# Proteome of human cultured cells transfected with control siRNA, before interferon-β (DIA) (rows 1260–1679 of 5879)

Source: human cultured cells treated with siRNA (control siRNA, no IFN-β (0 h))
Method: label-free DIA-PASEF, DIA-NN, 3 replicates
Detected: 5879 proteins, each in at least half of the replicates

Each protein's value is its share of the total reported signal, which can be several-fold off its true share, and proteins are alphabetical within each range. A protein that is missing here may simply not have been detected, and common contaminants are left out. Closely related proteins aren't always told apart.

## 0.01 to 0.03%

| gene name | accession | description |
| --- | --- | --- |
| ABCC3 | O15438 | ATP-binding cassette sub-family C member 3 |
| ABCD3 | P28288 | ATP-binding cassette sub-family D member 3 |
| ABCE1 | P61221 | ATP-binding cassette sub-family E member 1 |
| ABHD11 | Q8NFV4 | sn-1-specific diacylglycerol lipase ABHD11 |
| ACAD9 | Q9H845 | Complex I assembly factor ACAD9, mitochondrial |
| ACBD5 | Q5T8D3 | Acyl-CoA-binding domain-containing protein 5 |
| ACO1 | P21399 | Cytoplasmic aconitate hydratase |
| ACOT7 | O00154 | Cytosolic acyl coenzyme A thioester hydrolase |
| ACOX1 | Q15067 | Peroxisomal acyl-coenzyme A oxidase 1 |
| ACTBL2 | Q562R1 | Beta-actin-like protein 2 |
| AGMAT | Q9BSE5 | Guanidino acid hydrolase, mitochondrial |
| AGO2 | Q9UKV8 | Protein argonaute-2 |
| AGPS | O00116 | Alkyldihydroxyacetonephosphate synthase, peroxisomal |
| AHCYL1 | O43865 | S-adenosylhomocysteine hydrolase-like protein 1 |
| AIMP2 | Q13155 | Aminoacyl tRNA synthase complex-interacting multifunctional protein 2 |
| ALCAM | Q13740 | CD166 antigen |
| ALDH3B1 | P43353 | Aldehyde dehydrogenase family 3 member B1 |
| ALG1 | Q9BT22 | Chitobiosyldiphosphodolichol beta-mannosyltransferase |
| AP2A2 | O94973 | AP-2 complex subunit alpha-2 |
| AP2S1 | P53680 | AP-2 complex subunit sigma |
| ARCN1 | P48444 | Coatomer subunit delta |
| ARFGEF2 | Q9Y6D5 | Brefeldin A-inhibited guanine nucleotide-exchange protein 2 |
| ARHGEF1 | Q92888 | Rho guanine nucleotide exchange factor 1 |
| ARL1 | P40616 | ADP-ribosylation factor-like protein 1 |
| ARL2 | P36404 | ADP-ribosylation factor-like protein 2 |
| ARPC5 | O15511 | Actin-related protein 2/3 complex subunit 5 |
| ASNS | P08243 | Asparagine synthetase [glutamine-hydrolyzing] |
| ATL3 | Q6DD88 | Atlastin-3 |
| ATP13A1 | Q9HD20 | Endoplasmic reticulum transmembrane helix translocase |
| ATP5MK | Q96IX5 | ATP synthase F(0) complex subunit k, mitochondrial |
| ATP6AP1 | Q15904 | V-type proton ATPase subunit S1 |
| ATP6AP2 | O75787 | Renin receptor |
| ATP6V0A1 | Q93050 | V-type proton ATPase 116 kDa subunit a 1 |
| AUP1 | Q9Y679 | Lipid droplet-regulating VLDL assembly factor AUP1 |
| B4GAT1 | O43505 | Beta-1,4-glucuronyltransferase 1 |
| BAG6 | P46379 | Large proline-rich protein BAG6 |
| BAX | Q07812 | Apoptosis regulator BAX |
| BAZ1A | Q9NRL2 | Bromodomain adjacent to zinc finger domain protein 1A |
| BCKDHA | P12694 | 2-oxoisovalerate dehydrogenase subunit alpha, mitochondrial |
| BPHL | Q86WA6 | Serine hydrolase BPHL |
| BPNT2 | Q9NX62 | Golgi-resident adenosine 3',5'-bisphosphate 3'-phosphatase |
| BRIX1 | Q8TDN6 | Ribosome biogenesis protein BRX1 homolog |
| BST1 | Q10588 | ADP-ribosyl cyclase/cyclic ADP-ribose hydrolase 2 |
| C8orf82 | Q6P1X6 | UPF0598 protein C8orf82 |
| CAD | P27708 | Multifunctional protein CAD |
| CAP1 | Q01518 | Adenylyl cyclase-associated protein 1 |
| CAPN1 | P07384 | Calpain-1 catalytic subunit |
| CAPN2 | P17655 | Calpain-2 catalytic subunit |
| CCDC51 | Q96ER9 | Mitochondrial potassium channel |
| CD38 | P28907 | ADP-ribosyl cyclase/cyclic ADP-ribose hydrolase 1 |
| CD58 | P19256 | Lymphocyte function-associated antigen 3 |
| CDK16 | Q00536 | Cyclin-dependent kinase 16 |
| CDS2 | O95674 | Phosphatidate cytidylyltransferase 2 |
| CEBPB | P17676 | CCAAT/enhancer-binding protein beta |
| CHD1L | Q86WJ1 | Chromodomain-helicase-DNA-binding protein 1-like |
| CHERP | Q8IWX8 | Calcium homeostasis endoplasmic reticulum protein |
| CHLSN | Q9BRJ6 | Protein cholesin |
| CHP1 | Q99653 | Calcineurin B homologous protein 1 |
| CIAPIN1 | Q6FI81 | Anamorsin |
| CISD1 | Q9NZ45 | CDGSH iron-sulfur domain-containing protein 1 |
| CNDP2 | Q96KP4 | Cytosolic non-specific dipeptidase |
| CNOT1 | A5YKK6 | CCR4-NOT transcription complex subunit 1 |
| COMT | P21964 | Catechol O-methyltransferase |
| COPG2 | Q9UBF2 | Coatomer subunit gamma-2 |
| COPS7B | Q9H9Q2 | COP9 signalosome complex subunit 7b |
| CORO1B | Q9BR76 | Coronin-1B |
| CORO1C | Q9ULV4 | Coronin-1C |
| CPLX2 | Q6PUV4 | Complexin-2 |
| CPNE2 | Q96FN4 | Copine-2 |
| CRTAP | O75718 | Cartilage-associated protein |
| CSDE1 | O75534 | Cold shock domain-containing protein E1 |
| CSNK2B | P67870 | Casein kinase II subunit beta |
| CSRP1 | P21291 | Cysteine and glycine-rich protein 1 |
| CSTF1 | Q05048 | Cleavage stimulation factor subunit 1 |
| CSTF3 | Q12996 | Cleavage stimulation factor subunit 3 |
| CTNNB1 | P35222 | Catenin beta-1 |
| CTNNBL1 | Q8WYA6 | Beta-catenin-like protein 1 |
| CTSS | P25774 | Cathepsin S |
| CXCL1 | P09341 | Growth-regulated alpha protein |
| CYP2S1 | Q96SQ9 | Cytochrome P450 2S1 |
| CYSTM1 | Q9H1C7 | Cysteine-rich and transmembrane domain-containing protein 1 |
| DAGLB | Q8NCG7 | Diacylglycerol lipase-beta |
| DAP3 | P51398 | Small ribosomal subunit protein mS29 |
| DBI | P07108 | Acyl-CoA-binding protein |
| DDB1 | Q16531 | DNA damage-binding protein 1 |
| DDRGK1 | Q96HY6 | DDRGK domain-containing protein 1 |
| DDT | P30046 | D-dopachrome decarboxylase |
| DDX23 | Q9BUQ8 | Probable ATP-dependent RNA helicase DDX23 |
| DDX42 | Q86XP3 | ATP-dependent RNA helicase DDX42 |
| DDX46 | Q7L014 | Probable ATP-dependent RNA helicase DDX46 |
| DDX52 | Q9Y2R4 | Probable ATP-dependent RNA helicase DDX52 |
| DDX56 | Q9NY93 | Probable ATP-dependent RNA helicase DDX56 |
| DECR2 | Q9NUI1 | Peroxisomal 2,4-dienoyl-CoA reductase [(3E)-enoyl-CoA-producing] |
| DHCR24 | Q15392 | Delta(24)-sterol reductase |
| DHX37 | Q8IY37 | Probable ATP-dependent RNA helicase DHX37 |
| DHX38 | Q92620 | Pre-mRNA-splicing factor ATP-dependent RNA helicase PRP16 |
| DIDO1 | Q9BTC0 | Death-inducer obliterator 1 |
| DSP | P15924 | Desmoplakin |
| DYNC1I2 | Q13409 | Cytoplasmic dynein 1 intermediate chain 2 |
| EEF1B2 | P24534 | Elongation factor 1-beta |
| EIF3F | O00303 | Eukaryotic translation initiation factor 3 subunit F |
| EIF3I | Q13347 | Eukaryotic translation initiation factor 3 subunit I |
| EIF3L | Q9Y262 | Eukaryotic translation initiation factor 3 subunit L |
| EIF4G2 | P78344 | Eukaryotic translation initiation factor 4 gamma 2 |
| EIF5B | O60841 | Eukaryotic translation initiation factor 5B |
| ELOC | Q15369 | Elongin-C |
| EMC6 | Q9BV81 | ER membrane protein complex subunit 6 |
| EMG1 | Q92979 | Ribosomal RNA small subunit methyltransferase NEP1 |
| ENAH | Q8N8S7 | Protein enabled homolog |
| EPB41L1 | Q9H4G0 | Band 4.1-like protein 1 |
| EPDR1 | Q9UM22 | Mammalian ependymin-related protein 1 |
| ERAP1 | Q9NZ08 | Endoplasmic reticulum aminopeptidase 1 |
| ERGIC3 | Q9Y282 | Endoplasmic reticulum-Golgi intermediate compartment protein 3 |
| ERH | P84090 | Enhancer of rudimentary homolog |
| F11R | Q9Y624 | Junctional adhesion molecule A |
| FABP5 | Q01469 | Fatty acid-binding protein 5 |
| FADS2 | O95864 | Acyl-CoA 6-desaturase |
| FAH | P16930 | Fumarylacetoacetase |
| FASTKD5 | Q7L8L6 | FAST kinase domain-containing protein 5, mitochondrial |
| FDFT1 | P37268 | Squalene synthase |
| FDPS | P14324 | Farnesyl pyrophosphate synthase |
| FKBP3 | Q00688 | Peptidyl-prolyl cis-trans isomerase FKBP3 |
| FN1 | P02751 | Fibronectin |
| FOXK2 | Q01167 | Forkhead box protein K2 |
| FUNDC2 | Q9BWH2 | FUN14 domain-containing protein 2 |
| FXR1 | P51114 | RNA-binding protein FXR1 |
| FXR2 | P51116 | RNA-binding protein FXR2 |
| GAA | P10253 | Lysosomal alpha-glucosidase |
| GABARAPL2 | P60520 | Gamma-aminobutyric acid receptor-associated protein-like 2 |
| GALE | Q14376 | UDP-glucose 4-epimerase |
| GALK1 | P51570 | Galactokinase |
| GALNT1 | Q10472 | Polypeptide N-acetylgalactosaminyltransferase 1 |
| GAR1 | Q9NY12 | H/ACA ribonucleoprotein complex subunit 1 |
| GART | P22102 | Trifunctional purine biosynthetic protein adenosine-3 |
| GBF1 | Q92538 | Golgi-specific brefeldin A-resistance guanine nucleotide exchange factor 1 |
| GCLM | P48507 | Glutamate--cysteine ligase regulatory subunit |
| GEMIN5 | Q8TEQ6 | Gem-associated protein 5 |
| GET3 | O43681 | ATPase GET3 |
| GFPT1 | Q06210 | Glutamine--fructose-6-phosphate aminotransferase [isomerizing] 1 |
| GLOD4 | Q9HC38 | Glyoxalase domain-containing protein 4 |
| GNA13 | Q14344 | Guanine nucleotide-binding protein subunit alpha-13 |
| GNE | Q9Y223 | Bifunctional UDP-N-acetylglucosamine 2-epimerase/N-acetylmannosamine kinase |
| GNG5 | P63218 | Guanine nucleotide-binding protein G(I)/G(S)/G(O) subunit gamma-5 |
| GOLGA7 | Q7Z5G4 | Golgin subfamily A member 7 |
| GOLGB1 | Q14789 | Golgin subfamily B member 1 |
| GOSR1 | O95249 | Golgi SNAP receptor complex member 1 |
| GPAT3 | Q53EU6 | Glycerol-3-phosphate acyltransferase 3 |
| GPC1 | P35052 | Glypican-1 |
| GSPT1 | P15170 | Eukaryotic peptide chain release factor GTP-binding subunit ERF3A |
| GSPT2 | Q8IYD1 | Eukaryotic peptide chain release factor GTP-binding subunit ERF3B |
| GTPBP10 | A4D1E9 | GTP-binding protein 10 |
| H1-10 | Q92522 | Histone H1.10 |
| HARS2 | P49590 | Histidine--tRNA ligase, mitochondrial |
| HDLBP | Q00341 | Vigilin |
| HEATR1 | Q9H583 | HEAT repeat-containing protein 1 |
| HGS | O14964 | Hepatocyte growth factor-regulated tyrosine kinase substrate |
| HIBCH | Q6NVY1 | 3-hydroxyisobutyryl-CoA hydrolase, mitochondrial |
| HMGCL | P35914 | Hydroxymethylglutaryl-CoA lyase, mitochondrial |
| HNRNPA0 | Q13151 | Heterogeneous nuclear ribonucleoprotein A0 |
| HSD17B11 | Q8NBQ5 | Estradiol 17-beta-dehydrogenase 11 |
| HSD17B8 | Q92506 | (3R)-3-hydroxyacyl-CoA dehydrogenase |
| HSPA2 | P54652 | Heat shock-related 70 kDa protein 2 |
| HSPBP1 | Q9NZL4 | Hsp70-binding protein 1 |
| HTATIP2 | Q9BUP3 | Protein HTATIP2 |
| HUWE1 | Q7Z6Z7 | E3 ubiquitin-protein ligase HUWE1 |
| IDE | P14735 | Insulin-degrading enzyme |
| IDH3G | P51553 | Isocitrate dehydrogenase [NAD] subunit gamma, mitochondrial |
| IGFBP4 | P22692 | Insulin-like growth factor-binding protein 4 |
| IL6ST | P40189 | Interleukin-6 receptor subunit beta |
| IMP3 | Q9NV31 | U3 small nucleolar ribonucleoprotein protein IMP3 |
| IMP4 | Q96G21 | U3 small nucleolar ribonucleoprotein protein IMP4 |
| IPO4 | Q8TEX9 | Importin-4 |
| IRF2BP2 | Q7Z5L9 | Interferon regulatory factor 2-binding protein 2 |
| ITGA6 | P23229 | Integrin alpha-6 |
| ITGAV | P06756 | Integrin alpha-V |
| ITPR3 | Q14573 | Inositol 1,4,5-trisphosphate-gated calcium channel ITPR3 |
| ITPRIP | Q8IWB1 | Inositol 1,4,5-trisphosphate receptor-interacting protein |
| JTB | O76095 | Protein JTB |
| KARS1 | Q15046 | Lysine--tRNA ligase |
| KGD4 | P82909 | Alpha-ketoglutarate dehydrogenase component 4 |
| KIF27 | Q86VH2 | Kinesin-like protein KIF27 |
| KIF5B | P33176 | Kinesin-1 heavy chain |
| KPNA2 | P52292 | Importin subunit alpha-1 |
| KPNA6 | O60684 | Importin subunit alpha-7 |
| L2HGDH | Q9H9P8 | L-2-hydroxyglutarate dehydrogenase, mitochondrial |
| LANCL1 | O43813 | Glutathione S-transferase LANCL1 |
| LAP3 | P28838 | Cytosol aminopeptidase |
| LARP1 | Q6PKG0 | La-related protein 1 |
| LARS1 | Q9P2J5 | Leucine--tRNA ligase, cytoplasmic |
| LCLAT1 | Q6UWP7 | Lysocardiolipin acyltransferase 1 |
| LEMD2 | Q8NC56 | LEM domain-containing protein 2 |
| LIN7C | Q9NUP9 | Protein lin-7 homolog C |
| LNPEP | Q9UIQ6 | Leucyl-cystinyl aminopeptidase |
| LRPAP1 | P30533 | Alpha-2-macroglobulin receptor-associated protein |
| LSM3 | P62310 | U6 snRNA-associated Sm-like protein LSm3 |
| LSS | P48449 | Lanosterol synthase |
| MAK16 | Q9BXY0 | Protein MAK16 homolog |
| MANF | P55145 | Mesencephalic astrocyte-derived neurotrophic factor |
| MAP7 | Q14244 | Ensconsin |
| MAPRE1 | Q15691 | Microtubule-associated protein RP/EB family member 1 |
| MARCHF5 | Q9NX47 | E3 ubiquitin-protein ligase MARCHF5 |
| MARCKSL1 | P49006 | MARCKS-related protein |
| MARS1 | P56192 | Methionine--tRNA ligase, cytoplasmic |
| MAT2B | Q9NZL9 | Methionine adenosyltransferase 2 subunit beta |
| MBNL1 | Q9NR56 | Muscleblind-like protein 1 |
| MCM2 | P49736 | DNA replication licensing factor MCM2 |
| MCM3 | P25205 | DNA replication licensing factor MCM3 |
| MCM5 | P33992 | DNA replication licensing factor MCM5 |
| MFSD1 | Q9H3U5 | Lysosomal dipeptide transporter MFSD1 |
| MID1 | O15344 | E3 ubiquitin-protein ligase Midline-1 |
| MIPEP | Q99797 | Mitochondrial intermediate peptidase |
| MIX23 | Q4VC31 | Protein MIX23 |
| MMAB | Q96EY8 | Corrinoid adenosyltransferase MMAB |
| MMGT1 | Q8N4V1 | ER membrane protein complex subunit 5 |
| MRPL13 | Q9BYD1 | Large ribosomal subunit protein uL13m |
| MRPL16 | Q9NX20 | Large ribosomal subunit protein uL16m |
| MRPL21 | Q7Z2W9 | Large ribosomal subunit protein bL21m |
| MRPL24 | Q96A35 | Large ribosomal subunit protein uL24m |
| MRPL27 | Q9P0M9 | Large ribosomal subunit protein bL27m |
| MRPL4 | Q9BYD3 | Large ribosomal subunit protein uL4m |
| MRPL41 | Q8IXM3 | Large ribosomal subunit protein mL41 |
| MRPL43 | Q8N983 | Large ribosomal subunit protein mL43 |
| MRPL46 | Q9H2W6 | Large ribosomal subunit protein mL46 |
| MRPS16 | Q9Y3D3 | Small ribosomal subunit protein bS16m |
| MRPS17 | Q9Y2R5 | Small ribosomal subunit protein uS17m |
| MRPS25 | P82663 | Small ribosomal subunit protein mS25 |
| MRPS26 | Q9BYN8 | Small ribosomal subunit protein mS26 |
| MRPS31 | Q92665 | Small ribosomal subunit protein mS31 |
| MRPS33 | Q9Y291 | Small ribosomal subunit protein mS33 |
| MRPS5 | P82675 | Small ribosomal subunit protein uS5m |
| MT-ND4 | P03905 | NADH-ubiquinone oxidoreductase chain 4 |
| MTREX | P42285 | Exosome RNA helicase MTR4 |
| MTX1 | Q13505 | Metaxin-1 |
| MUC5B | Q9HC84 | Mucin-5B |
| MYEF2 | Q9P2K5 | Myelin expression factor 2 |
| MYG1 | Q9HB07 | MYG1 exonuclease |
| NAMPT | P43490 | Nicotinamide phosphoribosyltransferase |
| NAP1L4 | Q99733 | Nucleosome assembly protein 1-like 4 |
| NARS1 | O43776 | Asparagine--tRNA ligase, cytoplasmic |
| NBAS | A2RRP1 | NBAS subunit of NRZ tethering complex |
| NDUFA10 | O95299 | NADH dehydrogenase [ubiquinone] 1 alpha subcomplex subunit 10, mitochondrial |
| NDUFA7 | O95182 | NADH dehydrogenase [ubiquinone] 1 alpha subcomplex subunit 7 |
| NDUFAF3 | Q9BU61 | NADH dehydrogenase [ubiquinone] 1 alpha subcomplex assembly factor 3 |
| NENF | Q9UMX5 | Neudesin |
| NFU1 | Q9UMS0 | NFU1 iron-sulfur cluster scaffold homolog, mitochondrial |
| NIFK | Q9BYG3 | MKI67 FHA domain-interacting nucleolar phosphoprotein |
| NIP7 | Q9Y221 | 60S ribosome subunit biogenesis protein NIP7 homolog |
| NIT2 | Q9NQR4 | Omega-amidase NIT2 |
| NKRF | O15226 | NF-kappa-B-repressing factor |
| NLN | Q9BYT8 | Neurolysin, mitochondrial |
| NMES1 | Q9C002 | Normal mucosa of esophagus-specific gene 1 protein |
| NNT | Q13423 | NAD(P) transhydrogenase, mitochondrial |
| NOC2L | Q9Y3T9 | Nucleolar complex protein 2 homolog |
| NOP53 | Q9NZM5 | Ribosome biogenesis protein NOP53 |
| NPEPPS | P55786 | Puromycin-sensitive aminopeptidase |
| NSA2 | O95478 | Ribosome biogenesis protein NSA2 homolog |
| NSFL1C | Q9UNZ2 | NSFL1 cofactor p47 |
| NUDC | Q9Y266 | Nuclear migration protein nudC |
| NUMB | P49757 | Protein numb homolog |
| NUP160 | Q12769 | Nuclear pore complex protein Nup160 |
| NUP210 | Q8TEM1 | Nuclear pore membrane glycoprotein 210 |
| NUP35 | Q8NFH5 | Nucleoporin NUP35 |
| NUP85 | Q9BW27 | Nuclear pore complex protein Nup85 |
| NUP88 | Q99567 | Nuclear pore complex protein Nup88 |
| OAS3 | Q9Y6K5 | 2'-5'-oligoadenylate synthase 3 |
| OLA1 | Q9NTK5 | Obg-like ATPase 1 |
| OPA1 | O60313 | Dynamin-like GTPase OPA1, mitochondrial |
| ORMDL2 | Q53FV1 | ORM1-like protein 2 |
| OS9 | Q13438 | Protein OS-9 |
| OSTC | Q9NRP0 | Oligosaccharyltransferase complex subunit OSTC |
| P3H1 | Q32P28 | Prolyl 3-hydroxylase 1 |
| PAM16 | Q9Y3D7 | Mitochondrial import inner membrane translocase subunit TIM16 |
| PDAP1 | Q13442 | 28 kDa heat- and acid-stable phosphoprotein |
| PDCD11 | Q14690 | Protein RRP5 homolog |
| PDCD5 | O14737 | Programmed cell death protein 5 |
| PDF | Q9HBH1 | Peptide deformylase, mitochondrial |
| PDLIM5 | Q96HC4 | PDZ and LIM domain protein 5 |
| PDXK | O00764 | Pyridoxal kinase |
| PEPD | P12955 | Xaa-Pro dipeptidase |
| PHF5A | Q7RTV0 | PHD finger-like domain-containing protein 5A |
| PI4K2A | Q9BTU6 | Phosphatidylinositol 4-kinase type 2-alpha |
| PLCB3 | Q01970 | 1-phosphatidylinositol 4,5-bisphosphate phosphodiesterase beta-3 |
| PLCD3 | Q8N3E9 | 1-phosphatidylinositol 4,5-bisphosphate phosphodiesterase delta-3 |
| PLIN2 | Q99541 | Perilipin-2 |
| PLOD1 | Q02809 | Procollagen-lysine,2-oxoglutarate 5-dioxygenase 1 |
| PLPP2 | O43688 | Phospholipid phosphatase 2 |
| PLXNB2 | O15031 | Plexin-B2 |
| PMM2 | O15305 | Phosphomannomutase 2 |
| PNN | Q9H307 | Pinin |
| POF1B | Q8WVV4 | Protein POF1B |
| POLR1C | O15160 | DNA-directed RNA polymerases I and III subunit RPAC1 |
| POLR1G | O15446 | DNA-directed RNA polymerase I subunit RPA34 |
| POLR2B | P30876 | DNA-directed RNA polymerase II subunit RPB2 |
| POLR2E | P19388 | DNA-directed RNA polymerases I, II, and III subunit RPABC1 |
| POLR2F | P61218 | DNA-directed RNA polymerases I, II, and III subunit RPABC2 |
| PPA1 | Q15181 | Inorganic pyrophosphatase |
| PPIG | Q13427 | Peptidyl-prolyl cis-trans isomerase G |
| PPM1G | O15355 | Protein phosphatase 1G |
| PPP2R2A | P63151 | Serine/threonine-protein phosphatase 2A 55 kDa regulatory subunit B alpha isoform |
| PRKCA | P17252 | Protein kinase C alpha type |
| PRMT5 | O14744 | Protein arginine N-methyltransferase 5 |
| PRPF6 | O94906 | Pre-mRNA-processing factor 6 |
| PSAT1 | Q9Y617 | Phosphoserine aminotransferase |
| PSIP1 | O75475 | PC4 and SFRS1-interacting protein |
| PSMA2 | P25787 | Proteasome subunit alpha type-2 |
| PSMD12 | O00232 | 26S proteasome non-ATPase regulatory subunit 12 |
| PSMD13 | Q9UNM6 | 26S proteasome non-ATPase regulatory subunit 13 |
| PSME2 | Q9UL46 | Proteasome activator complex subunit 2 |
| PSME3 | P61289 | Proteasome activator complex subunit 3 |
| PTPN1 | P18031 | Tyrosine-protein phosphatase non-receptor type 1 |
| RAB12 | Q6IQ22 | Ras-related protein Rab-12 |
| RAB27B | O00194 | Ras-related protein Rab-27B |
| RABAC1 | Q9UI14 | Prenylated Rab acceptor protein 1 |
| RACGAP1 | Q9H0H5 | Rac GTPase-activating protein 1 |
| RAD50 | Q92878 | DNA repair protein RAD50 |
| RANBP1 | P43487 | Ran-specific GTPase-activating protein |
| RANBP2 | P49792 | E3 SUMO-protein ligase RanBP2 |
| RAP1B | P61224 | Ras-related protein Rap-1b |
| RB1CC1 | Q8TDY2 | RB1-inducible coiled-coil protein 1 |
| RBM10 | P98175 | RNA-binding protein 10 |
| RBM19 | Q9Y4C8 | Probable RNA-binding protein 19 |
| RCC2 | Q9P258 | Protein RCC2 |
| RDH14 | Q9HBH5 | Retinol dehydrogenase 14 |
| RETSAT | Q6NUM9 | All-trans-retinol 13,14-reductase |
| RHOT1 | Q8IXI2 | Mitochondrial Rho GTPase 1 |
| RNF213 | Q63HN8 | E3 ubiquitin-protein ligase RNF213 |
| RTRAF | Q9Y224 | RNA transcription, translation and transport factor protein |
| RUSF1 | Q96GQ5 | RUS family member 1 |
| SACM1L | Q9NTJ5 | Phosphatidylinositol-3-phosphatase SAC1 |
| SAFB | Q15424 | Scaffold attachment factor B1 |
| SAR1A | Q9NR31 | Small COPII coat GTPase SAR1A |
| SCD | O00767 | Stearoyl-CoA desaturase |
| SCFD1 | Q8WVM8 | Sec1 family domain-containing protein 1 |
| SDF4 | Q9BRK5 | 45 kDa calcium-binding protein |
| SEC23A | Q15436 | Protein transport protein Sec23A |
| SEC24C | P53992 | Protein transport protein Sec24C |
| SEL1L3 | Q68CR1 | Protein sel-1 homolog 3 |
| SEPTIN11 | Q9NVA2 | Septin-11 |
| SEPTIN2 | Q15019 | Septin-2 |
| SERBP1 | Q8NC51 | SERPINE1 mRNA-binding protein 1 |
| SERPINB6 | P35237 | Serpin B6 |
| SERPINE1 | P05121 | Plasminogen activator inhibitor 1 |
| SF1 | Q15637 | Splicing factor 1 |
| SGPL1 | O95470 | Sphingosine-1-phosphate lyase 1 |
| SHMT1 | P34896 | Serine hydroxymethyltransferase, cytosolic |
| SLC25A10 | Q9UBX3 | Mitochondrial dicarboxylate carrier |
| SLC27A2 | O14975 | Long-chain fatty acid transport protein 2 |
| SLC30A1 | Q9Y6M5 | Proton-coupled zinc antiporter SLC30A1 |
| SLC34A2 | O95436 | Sodium-dependent phosphate transport protein 2B |
| SLC4A2 | P04920 | Anion exchange protein 2 |
| SLC67A1 | Q96BI1 | Solute carrier family 67 member A1 |
| SLC6A6 | P31641 | Sodium- and chloride-dependent taurine transporter |
| SLC7A1 | P30825 | High affinity cationic amino acid transporter 1 |
| SLC7A11 | Q9UPY5 | Cystine/glutamate transporter |
| SLTM | Q9NWH9 | SAFB-like transcription modulator |
| SMARCA1 | P28370 | SWI/SNF-related matrix-associated actin-dependent regulator of chromatin subfamily A member 1 |
| SMARCC2 | Q8TAQ2 | SWI/SNF complex subunit SMARCC2 |
| SMC1A | Q14683 | Structural maintenance of chromosomes protein 1A |
| SMC5 | Q8IY18 | Structural maintenance of chromosomes protein 5 |
| SMC6 | Q96SB8 | Structural maintenance of chromosomes protein 6 |
| SNRNP40 | Q96DI7 | U5 small nuclear ribonucleoprotein 40 kDa protein |
| SNRPF | P62306 | Small nuclear ribonucleoprotein F |
| SNX12 | Q9UMY4 | Sorting nexin-12 |
| SNX17 | Q15036 | Sorting nexin-17 |
| SON | P18583 | Protein SON |
| SPR | P35270 | Sepiapterin reductase |
| STON2 | Q8WXE9 | Stonin-2 |
| STRAP | Q9Y3F4 | Serine-threonine kinase receptor-associated protein |
| STX12 | Q86Y82 | Syntaxin-12 |
| SUPT4H1 | P63272 | Transcription elongation factor SPT4 |
| SUPV3L1 | Q8IYB8 | ATP-dependent RNA helicase SUPV3L1, mitochondrial |
| SYVN1 | Q86TM6 | E3 ubiquitin-protein ligase synoviolin |
| TARS2 | Q9BW92 | Threonine--tRNA ligase, mitochondrial |
| TAX1BP1 | Q86VP1 | Tax1-binding protein 1 |
| TBL2 | Q9Y4P3 | Transducin beta-like protein 2 |
| TBL3 | Q12788 | Transducin beta-like protein 3 |
| TEX264 | Q9Y6I9 | Testis-expressed protein 264 |
| TFB2M | Q9H5Q4 | Dimethyladenosine transferase 2, mitochondrial |
| TGFBI | Q15582 | Transforming growth factor-beta-induced protein ig-h3 |
| THEM6 | Q8WUY1 | Protein THEM6 |
| THG1L | Q9NWX6 | Probable tRNA(His) guanylyltransferase |
| TIMM23 | O14925 | Mitochondrial import inner membrane translocase subunit Tim23 |
| TIMM29 | Q9BSF4 | Mitochondrial import inner membrane translocase subunit Tim29 |
| TIMM8A | O60220 | Mitochondrial import inner membrane translocase subunit Tim8 A |
| TLN1 | Q9Y490 | Talin-1 |
| TMED1 | Q13445 | Transmembrane emp24 domain-containing protein 1 |
| TMEM30A | Q9NV96 | Cell cycle control protein 50A |
| TMTC3 | Q6ZXV5 | Protein O-mannosyl-transferase TMTC3 |
| TNKS1BP1 | Q9C0C2 | 182 kDa tankyrase-1-binding protein |
| TNPO1 | Q92973 | Transportin-1 |
| TOR4A | Q9NXH8 | Torsin-4A |
| TPBG | Q13641 | Trophoblast glycoprotein |
| TPM2 | P07951 | Tropomyosin beta chain |
| TRIM25 | Q14258 | E3 ubiquitin/ISG15 ligase TRIM25 |
| TRNT1 | Q96Q11 | CCA tRNA nucleotidyltransferase 1, mitochondrial |
| TSG101 | Q99816 | Tumor susceptibility gene 101 protein |
| TSR1 | Q2NL82 | Pre-rRNA-processing protein TSR1 homolog |
| TUBG1 | P23258 | Tubulin gamma-1 chain |
| TXNL1 | O43396 | Thioredoxin-like protein 1 |
| UBE2V2 | Q15819 | Ubiquitin-conjugating enzyme E2 variant 2 |
| UFD1 | Q92890 | Ubiquitin recognition factor in ER-associated degradation protein 1 |
| UGP2 | Q16851 | UTP--glucose-1-phosphate uridylyltransferase |
| USP5 | P45974 | Ubiquitin carboxyl-terminal hydrolase 5 |
| USP7 | Q93009 | Ubiquitin carboxyl-terminal hydrolase 7 |
| USP9X | Q93008 | Ubiquitin carboxyl-terminal hydrolase 9X |
| UTP18 | Q9Y5J1 | U3 small nucleolar RNA-associated protein 18 homolog |
| UTP20 | O75691 | Small subunit processome component 20 homolog |
| VAPB | O95292 | Vesicle-associated membrane protein-associated protein B/C |
| VARS1 | P26640 | Valine--tRNA ligase |
| VMP1 | Q96GC9 | Vacuole membrane protein 1 |
| VPS26A | O75436 | Vacuolar protein sorting-associated protein 26A |
| VPS29 | Q9UBQ0 | Vacuolar protein sorting-associated protein 29 |
| WBP11 | Q9Y2W2 | WW domain-binding protein 11 |
| WDPCP | O95876 | WD repeat-containing and planar cell polarity effector protein fritz homolog |
| WDR12 | Q9GZL7 | Ribosome biogenesis protein WDR12 |
| YARS2 | Q9Y2Z4 | Tyrosine--tRNA ligase, mitochondrial |
| YWHAH | Q04917 | 14-3-3 protein eta |
| ZC3HAV1 | Q7Z2W4 | Zinc finger CCCH-type antiviral protein 1 |
| ZFP36L1 | Q07352 | mRNA decay activator protein ZFP36L1 |
| ZNF326 | Q5BKZ1 | DBIRD complex subunit ZNF326 |